## Q59FZ8 – LIM and SH3 domain protein 1, Homo sapiens

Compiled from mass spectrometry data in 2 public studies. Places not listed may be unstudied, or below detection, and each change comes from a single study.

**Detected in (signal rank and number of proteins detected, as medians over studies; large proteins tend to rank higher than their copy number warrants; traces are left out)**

- PC-3 cells  rank 3900 of 7500 (2 studies, 3400 to 4400)
- HaCaT cells  rank 4600 of 8400 (1 study)
- A549 cells  rank 4800 of 8200 (1 study)

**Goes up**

- β-boswellic acid (50 µM, 48 h) vs untreated — human PC-3 prostate cancer cells — 1.7-fold (n=3)